**eif1 (Eukaryotic translation initiation factor 1), Danio rerio**

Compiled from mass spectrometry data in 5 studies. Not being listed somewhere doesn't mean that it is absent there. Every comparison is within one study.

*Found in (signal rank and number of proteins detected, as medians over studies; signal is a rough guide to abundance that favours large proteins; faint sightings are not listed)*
  endothelial cells: rank 250 of 2000 (1 study)
  eye: rank 1200 of 2700 (1 study)
  liver: rank 1900 of 5200 (1 study)
  larva: rank 2600 of 6000 (1 study)
  PAC2 cells: rank 4300 of 6400 (1 study)